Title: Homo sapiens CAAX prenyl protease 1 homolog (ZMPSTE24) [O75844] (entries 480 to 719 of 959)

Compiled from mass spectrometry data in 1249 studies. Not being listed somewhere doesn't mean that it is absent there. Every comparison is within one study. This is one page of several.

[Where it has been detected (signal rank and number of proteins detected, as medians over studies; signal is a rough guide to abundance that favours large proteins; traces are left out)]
• A375R cells	rank 1900 of 5600 (1 study)
• HGEK-16 gingival keratinocytes (Homo sapiens with Aggregatibacter aphrophilus with Aggregatibacter actinomycetemcomitans)	rank 1500 of 3300 (1 study)
• T cells	rank 1700 of 4200 (6 studies, 1100 to 2200)
• OE33 cells	rank 1700 of 4600 (2 studies, 1500 to 2000)
• CD4+CCR6+ T cells	rank 1800 of 5000 (1 study)
• breast tumor	rank 1800 of 4700 (4 studies, 1400 to 2100)
• double-positive cells	rank 2000 of 5800 (1 study)
• TIG-3 cells	rank 2100 of 6700 (1 study)
• pancreatic islets	rank 1800 of 4700 (3 studies, 860 to 2300)
• H1299 cells	rank 2200 of 7300 (3 studies, 1400 to 2600)
• SK-N-SH cells (Homo sapiens with West Nile virus)	rank 1500 of 3200 (1 study)
• TEX cells	rank 2100 of 6800 (1 study)
• Caco-2 cells (Homo sapiens with Severe acute respiratory syndrome coronavirus 2)	rank 1800 of 5100 (4 studies, 1000 to 2800)
• prostate cancer organoids	rank 2200 of 7100 (1 study)
• urinary bladder	rank 1800 of 4600 (1 study)
• muscle-tendon tissue	rank 1400 of 3000 (1 study)
• pancreatic stroma	rank 1200 of 2000 (1 study)
• H292 cells	rank 1100 of 1700 (1 study)
• thyroid gland	rank 1700 of 4000 (1 study)
• HEK293A cells	rank 1700 of 4400 (1 study)
• hepatocyte spheroids	rank 1500 of 3200 (3 studies, 300 to 1500)
• Hs 766T cells	rank 1400 of 2700 (1 study)
• A-498 cells	rank 1900 of 5300 (2 studies, 1700 to 2100)
• liver	rank 1800 of 4800 (17 studies, middle half 1600 to 2800)
• SK-N-SH cells (Homo sapiens with Japanese encephalitis virus)	rank 1500 of 3200 (1 study)
• CCRF-CEM cells	rank 1600 of 3600 (1 study)
• A549 cells (Homo sapiens with Severe acute respiratory syndrome coronavirus 2)	rank 1700 of 4100 (4 studies, 1400 to 2300)
• NCI-H1650 cells	rank 1500 of 3300 (1 study)
• RMG-1 cells	rank 1300 of 2500 (1 study)
• LUHMES cells	rank 1800 of 4700 (2 studies, 1600 to 2000)
• Huh7 cells (Homo sapiens with Zika virus)	rank 1100 of 1800 (1 study)
• SK-N-SH cells	rank 1500 of 3300 (1 study)
• NT2-D1 cells	rank 1900 of 4800 (1 study)
• Flp-In 293 cells	rank 2400 of 7700 (1 study)
• neutrophils	rank 1500 of 3100 (4 studies, 1100 to 2000)
• mesenchymal stem cells	rank 1900 of 4800 (4 studies, 690 to 3300)
• peripheral blood leukocytes	rank 1700 of 4100 (1 study)
• PeTa cells	rank 1600 of 3700 (1 study)
• UPMM3 cells	rank 1500 of 3200 (1 study)
• dentate gyrus	rank 1900 of 4900 (1 study)
• chronic lymphocytic leukemia cells	rank 1700 of 3800 (3 studies, 1600 to 1800)
• H1688 cells	rank 1300 of 2200 (1 study)
• RCC4 cells	rank 2200 of 6300 (1 study)
• monocytes	rank 1500 of 2900 (2 studies, 1100 to 1900)
• RS4;11 cells	rank 2100 of 5800 (1 study)
• KGN cells	rank 1700 of 4100 (3 studies, 950 to 1800)
• AGS cells	rank 2000 of 5300 (3 studies, 1200 to 2700)
• colorectal tumor	rank 1700 of 4000 (3 studies, 1400 to 1900)
• LOUCY cells	rank 1600 of 3600 (1 study)
• bone marrow	rank 1700 of 3800 (2 studies, 1300 to 2100)
• left ventricle myocardium	rank 1400 of 2700 (1 study)
• melanoma	rank 2300 of 7300 (3 studies, 2300 to 2700)
• hepatocytes	rank 1600 of 3500 (7 studies, 570 to 2200)
• luminal progenitor cells	rank 2100 of 5800 (1 study)
• Huh7 cells (Homo sapiens with Poliovirus)	rank 1200 of 1800 (1 study)
• MO3.13 cells	rank 1100 of 1700 (3 studies, 1000 to 1100)
• Caki-1 cells	rank 1500 of 2800 (2 studies, 1200 to 1800)
• cancer cell lines	rank 2300 of 6900 (2 studies, 1100 to 3500)
• H226 cells	rank 1600 of 3100 (1 study)
• bone marrow plasma cells	rank 1900 of 4900 (2 studies, 1700 to 2200)
• memory T cells	rank 2100 of 5500 (1 study)
• myoblasts (Homo sapiens with Zika virus)	rank 1600 of 3300 (1 study)
• neurons	rank 2100 of 5800 (1 study)
• foreskin fibroblasts	rank 1500 of 3000 (3 studies, 1200 to 1600)
• UPMM2 cells	rank 1500 of 3000 (1 study)
• infrarenal aorta	rank 1400 of 2300 (1 study)
• WPMY-1 cells	rank 1600 of 3100 (1 study)
• intestinal organoid monolayers (Homo sapiens with microbial community)	rank 2200 of 6300 (1 study)
• JSQ-3 cells	rank 1600 of 3300 (1 study)
• skin	rank 1700 of 3700 (5 studies, 1300 to 2900)
• B-ALL cells	rank 1200 of 1800 (1 study)
• cardiac microtissue	rank 1600 of 3300 (1 study)
• mobilized peripheral blood CD34+ cells	rank 2600 of 8300 (1 study)
• CFPAC-1 cells	rank 1300 of 2200 (2 studies, 1200 to 1400)
• differentiated neurons	rank 1600 of 3200 (1 study)
• aortic valve	rank 1800 of 3800 (1 study)
• myoblasts	rank 1700 of 3400 (1 study)
• lymphoblastoid cells	rank 1700 of 3600 (2 studies, 1600 to 1800)
• thymus	rank 1600 of 3100 (1 study)
• transplanted colon organoids	rank 2000 of 4700 (1 study)
• EBC-1 cells	rank 2400 of 7100 (1 study)
• lung tumor	rank 2000 of 4700 (5 studies, 1400 to 3100)
• SK-N-SH cells (Homo sapiens with Severe acute respiratory syndrome coronavirus 2)	rank 2000 of 4600 (1 study)
• skeletal muscle myotubes	rank 1700 of 3600 (1 study)
• cortical organoids	rank 2000 of 4900 (4 studies, 1700 to 2600)
• iPSC-derived podocytes	rank 1700 of 3400 (1 study)
• intracellular in epithelial cells (Pseudomonas aeruginosa with Homo sapiens)	rank 1900 of 4200 (1 study)
• OCI-AML2 cells	rank 2100 of 5200 (2 studies, 1900 to 2300)
• BT40 cells	rank 2000 of 4600 (1 study)
• colon mucosa	rank 1800 of 3700 (4 studies, 1600 to 2000)
• HaCaT cells (Homo sapiens with Human alphaherpesvirus 1)	rank 2200 of 5800 (1 study)
• HPB-ALL cells	rank 1700 of 3200 (1 study)
• circulating osteoprogenitor cells	rank 1600 of 2900 (1 study)
• right ventricle myocardium	rank 1500 of 2600 (1 study)
• Jurkat cells	rank 2400 of 6500 (13 studies, middle half 1700 to 2500)
• naive T cells	rank 2200 of 5400 (1 study)
• myotubes	rank 1500 of 2500 (3 studies, 890 to 1800)
• skin mast cells	rank 1600 of 2900 (1 study)
• OECM-1 cells	rank 2400 of 6700 (1 study)
• temporal cortex	rank 2000 of 4800 (2 studies, 2000 to 2100)
• MOLT-4 cells	rank 2200 of 5600 (2 studies, 1600 to 2800)
• kidney cortex	rank 2000 of 4600 (2 studies, 1900 to 2200)
• cerebral organoids	rank 2500 of 6800 (5 studies, 1300 to 2900)
• kidney	rank 1800 of 3800 (4 studies, 1700 to 2000)
• lung	rank 2100 of 4700 (7 studies, 1100 to 2500)
• jejunal enteroids	rank 2500 of 6700 (1 study)
• macrophages	rank 1800 of 3600 (2 studies, 1700 to 1900)
• SW48 cells	rank 1800 of 3400 (1 study)
• white matter	rank 2500 of 6900 (1 study)
• induced neurons	rank 2500 of 6700 (4 studies, 1500 to 3100)
• exocrine pancreas parenchyma	rank 1500 of 2500 (1 study)
• sperm	rank 2200 of 5000 (4 studies, 1300 to 2800)
• MOLT-16 cells	rank 1800 of 3400 (1 study)
• podocytes	rank 1600 of 2900 (1 study)
• nasal epithelium ALI culture (Homo sapiens with Severe acute respiratory syndrome coronavirus 2)	rank 2000 of 4300 (1 study)
• HCA2 fibroblasts	rank 1400 of 2000 (1 study)
• CaOV3 cells	rank 2200 of 5000 (1 study)
• PL45 cells	rank 1500 of 2500 (1 study)
• SUP-T1 cells	rank 1600 of 2700 (2 studies, 1400 to 1800)
• brain organoids (Homo sapiens with Oropouche virus)	rank 2200 of 5200 (1 study)
• DKFZ-BT66 cells	rank 2300 of 5700 (1 study)
• telencephalic organoids	rank 2400 of 5900 (1 study)
• dental pulp stem cells	rank 2000 of 4400 (1 study)
• blood	rank 1800 of 3400 (1 study)
• activated CD4+ T cells	rank 1800 of 3400 (1 study)
• H1944 cells	rank 1600 of 2700 (1 study)
• SK-N-BE(2)-C cells	rank 2100 of 4700 (1 study)
• BJ-5ta cells	rank 2500 of 6400 (1 study)
• RD cells (Homo sapiens with Enterovirus A71)	rank 1600 of 2600 (1 study)
• cholangiocytes	rank 2700 of 7500 (1 study)
• nasal epithelium ALI culture	rank 2000 of 4300 (1 study)
• colon organoids	rank 2300 of 5400 (2 studies, 1900 to 2700)
• OPM-2 cells	rank 2800 of 8100 (1 study)
• P12-ICHIKAWA cells	rank 1800 of 3300 (1 study)
• breast	rank 2600 of 6600 (2 studies, 2200 to 2900)
• jejunal mucosa	rank 2500 of 6400 (1 study)
• EA.hy926 cells	rank 2800 of 7900 (2 studies, 2400 to 3200)
• HepaRG cells	rank 1500 of 2400 (1 study)
• KARPAS-45 cells	rank 1800 of 3400 (1 study)
• LNCaP AI cells	rank 2600 of 6700 (1 study)
• pancreatic tumor epithelium	rank 1800 of 3200 (1 study)
• blood neutrophils	rank 2000 of 3800 (9 studies, middle half 1400 to 2200)
• OMM2.5 cells	rank 1800 of 3400 (1 study)
• cerebellum	rank 2000 of 3800 (1 study)
• 92-1 cells	rank 1700 of 2900 (1 study)
• ileum	rank 1900 of 3500 (1 study)
• RC-K8 cells	rank 2900 of 7800 (1 study)
• colon submucosa/wall	rank 1800 of 3000 (1 study)
• iPSC-derived midbrain dopaminergic neurons	rank 2700 of 6800 (2 studies, 2200 to 3200)
• lymphoma cell lines	rank 3100 of 9100 (1 study)
• adipose-derived stem cells	rank 1800 of 3100 (1 study)
• SUIT-2 cells	rank 1600 of 2500 (1 study)
• AML blasts	rank 2500 of 5800 (2 studies, 1900 to 3100)
• ascending colon	rank 1600 of 2300 (1 study)
• regulatory T cells	rank 1800 of 3100 (1 study)
• iPS cells	rank 2100 of 3800 (4 studies, 1900 to 2200)
• premotor cortex	rank 2000 of 3700 (1 study)
• hESC-derived organoids	rank 2800 of 7200 (1 study)
• epithelium overlying fibroblastic foci	rank 1700 of 2500 (1 study)
• CD34+ hematopoietic stem/progenitor cells	rank 2800 of 7000 (1 study)
• iPSC-derived cortical neurons	rank 2500 of 5500 (2 studies, 1500 to 3500)
• medulloblastoma	rank 3000 of 7700 (2 studies, 2500 to 3400)
• SNU-387 cells	rank 2700 of 6300 (2 studies, 2100 to 3300)
• Caki-2 cells	rank 2000 of 3300 (1 study)
• interventricular septum	rank 2500 of 5400 (1 study)
• hippocampal graft (Homo sapiens with Mus musculus)	rank 3000 of 7600 (1 study)
• adipose tissue mast cells	rank 1900 of 3000 (1 study)
• naive pluripotent stem cells	rank 2200 of 4300 (1 study)
• HMEC-1 cells	rank 2000 of 3300 (1 study)
• 451Lu cells	rank 2200 of 4000 (1 study)
• NCI-H838 cells	rank 1900 of 3100 (1 study)
• bone marrow mesenchymal progenitor cells	rank 2000 of 3500 (1 study)
• left atrium	rank 2500 of 5300 (1 study)
• brainstem	rank 2200 of 4000 (1 study)
• oral squamous cell carcinoma	rank 2300 of 4600 (1 study)
• UPMD2 cells	rank 2000 of 3200 (1 study)
• KBM-7 cells	rank 3000 of 7500 (1 study)
• OVCAR-8 cells	rank 2800 of 6300 (2 studies, 2200 to 3400)
• SCC61 cells	rank 2000 of 3300 (1 study)
• cortical plate	rank 1800 of 2600 (1 study)
• honeycomb cyst airway	rank 2100 of 3500 (1 study)
• occipital artery	rank 2300 of 4200 (1 study)
• NLF cells	rank 2100 of 3600 (1 study)
• retina	rank 2300 of 4100 (2 studies, 1200 to 3400)
• HK-2 cells (Homo sapiens with Severe acute respiratory syndrome coronavirus 2)	rank 2400 of 4300 (1 study)
• Huh7 xenograft tumor (Homo sapiens with Mus musculus)	rank 2400 of 4400 (1 study)
• vertebra	rank 2700 of 5700 (1 study)
• cardiac organoids	rank 2600 of 5100 (2 studies, 2000 to 3200)
• conventional CD4+ T cells	rank 2000 of 3000 (1 study)
• A431/CCKBR cells	rank 2200 of 3500 (1 study)
• MEL202 R625G-DEG cells	rank 3200 of 7900 (1 study)
• kidney tubulointerstitium	rank 3000 of 6800 (1 study)
• Patu-T cells	rank 1900 of 2800 (1 study)
• temporal artery	rank 2400 of 4200 (1 study)
• induced regulatory T cells	rank 2200 of 3500 (1 study)
• tumor	rank 2900 of 6200 (1 study)
• skull	rank 2600 of 5100 (1 study)
• bone marrow stromal stem cells	rank 2200 of 3700 (1 study)
• hippocampus	rank 2600 of 4800 (1 study)
• B cells	rank 2600 of 4900 (2 studies, 1400 to 3800)
• DKFZ-BT40 cells	rank 2800 of 5600 (1 study)
• LP-1 cells	rank 3400 of 8100 (1 study)
• adrenal gland	rank 2600 of 4900 (2 studies, 2300 to 3000)
• left ventricle	rank 2700 of 5000 (5 studies, 1500 to 2900)
• MD55A3 cells	rank 3300 of 7700 (1 study)
• medulloblastoma tumor	rank 3500 of 8300 (1 study)
• midbrain organoids	rank 3000 of 6300 (1 study)
• imBMEP-A cells	rank 2300 of 3500 (1 study)
• skin-derived mast cells	rank 2500 of 4100 (1 study)
• OVSAHO cells	rank 2700 of 5000 (1 study)
• brown adipocytes	rank 2100 of 3100 (1 study)
• olfactory bulb	rank 2200 of 3300 (1 study)
• pelvis	rank 2900 of 5400 (1 study)
• high-grade glioma	rank 2600 of 4600 (1 study)
• tonsil	rank 2800 of 5000 (1 study)
• RPTEC/TERT1 cells	rank 2500 of 4000 (1 study)
• ACHN cells	rank 2300 of 3400 (1 study)
• brain microvascular endothelial cells	rank 2800 of 4900 (5 studies, 2100 to 3000)
• right atrium	rank 2900 of 5200 (2 studies, 2800 to 3000)
• skeletal muscle	rank 2700 of 4700 (3 studies, 310 to 3000)
• A1847 cells	rank 2700 of 4400 (1 study)
• testis	rank 3100 of 5700 (1 study)
• OCI-Ly1 cells	rank 3600 of 7900 (1 study)
• stem cell-derived islets	rank 2800 of 4700 (1 study)
• pluripotent stem cell-derived neurons	rank 2600 of 4100 (1 study)
• colon cancer cells	rank 3200 of 6100 (1 study)
• iPSC-derived midbrain progenitor cells	rank 3400 of 6700 (1 study)
• Burkitt lymphoma tumor	rank 2900 of 4900 (1 study)
• entorhinal cortex	rank 2900 of 4800 (1 study)
• frontal cortex	rank 2800 of 4100 (1 study)
• JeKo-1 cells	rank 3200 of 5500 (1 study)
• cerebral cortex	rank 3200 of 5500 (2 studies, 3100 to 3300)
• subcutaneous adipose tissue	rank 3000 of 4800 (2 studies, 2200 to 3800)
• A2780 cells	rank 3900 of 7600 (2 studies, 2800 to 5000)
• KURAMOCHI cells	rank 3200 of 5100 (1 study)
• cultured adipocytes	rank 3400 of 6000 (1 study)
• brain	rank 3300 of 5100 (3 studies, 1500 to 4000)
• NIH:OVCAR-3 cells	rank 3400 of 4900 (1 study)
• blastocyst	rank 3800 of 5800 (1 study)
• soleus muscle	rank 3800 of 5800 (1 study)